Title: Trip10 Cdc42-interacting protein 4 in Rattus norvegicus

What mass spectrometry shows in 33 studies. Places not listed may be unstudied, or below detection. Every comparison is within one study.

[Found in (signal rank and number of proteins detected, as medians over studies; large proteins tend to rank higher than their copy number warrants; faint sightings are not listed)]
  heart primordium  no. 1900 of 7200 (1 study)
  lung  no. 1600 of 5100 (3 studies, 1500 to 1800)
  skeletal muscle  no. 1300 of 3400 (1 study)
  primitive heart tube  no. 2100 of 7100 (1 study)
  glomerulus  no. 2000 of 6200 (1 study)
  right ventricle  no. 2100 of 5300 (1 study)
  neurointermediate lobe of pituitary  no. 2600 of 7400 (2 studies, 2400 to 2800)
  left ventricle  no. 2300 of 5400 (1 study)
  cardiomyocytes  no. 2300 of 5500 (1 study)
  heart  no. 2200 of 4500 (6 studies, 1300 to 2800)
  spinal cord  no. 2700 of 6000 (2 studies, 2000 to 3300)
  PC12 cells  no. 2100 of 3600 (3 studies, 900 to 2400)
  bone marrow mesenchymal stromal cells  no. 3000 of 7300 (1 study)
  heart left ventricle  no. 2200 of 3600 (2 studies, 1700 to 2600)
  INS-1 cells  no. 2600 of 5000 (1 study)
  cultured neuronal cells  no. 3000 of 6300 (1 study)
  NR8383 cells  no. 3100 of 6000 (1 study)
  left atrium  no. 3200 of 5600 (1 study)
  right atrium  no. 3300 of 5700 (1 study)
  trigeminal ganglion  no. 3000 of 4800 (1 study)
  kidney  no. 3800 of 7300 (3 studies, 3300 to 5200)
  kidney tubules  no. 3500 of 5900 (1 study)
  liver  no. 3700 of 5900 (2 studies, 2700 to 4800)

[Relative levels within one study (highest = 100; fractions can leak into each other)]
  right ventricle 100, left ventricle 84, right atrium 41, left atrium 40
  skeletal muscle 100, lung 76, kidney 30, testis 10

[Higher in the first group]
  NHE6 knockout vs wild type [hippocampus of young (1.5-month-old) male rats]: 1.3× (n=7)
  NHE6 knockout vs wild type [hippocampus of 8.5-month-old male rats]: 1.4× (n=7)

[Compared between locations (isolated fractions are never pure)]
  defect callus with scaffold vs contralateral bone, non-diabetic rats, 21 days [femoral bone tissue of rats]: 1.4× higher (n=4)
  defect callus with scaffold vs contralateral bone, diabetic rats, 21 days [femoral bone tissue of rats]: 1.5× higher (n=4)
  cytoplasm vs total lysate [Rattus norvegicus INS-1E cells]: 3.2× higher (n=3)
  tubules vs glomeruli, after ex vivo perifusion [Rattus norvegicus]: 5.4× lower (n=3)
  left atrium vs left ventricle [heart tissue of rats]: 2.1× lower (n=3)
  lung vs kidney [Rattus norvegicus]: 2.3× higher (n=4)
  right atrium vs right ventricle [heart tissue of rats]: 2.5× lower (n=3)
  skeletal muscle vs heart [Rattus norvegicus]: 2.6× higher (n=8, technical repeats)
  leg muscle vs kidney [Rattus norvegicus]: 3.6× higher (n=4)

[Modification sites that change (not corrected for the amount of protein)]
  S296 phosphorylation (P97531): hyperosmotic stress vs untreated [differentiated rat L6 myotubes]: 1.9× lower (n=3)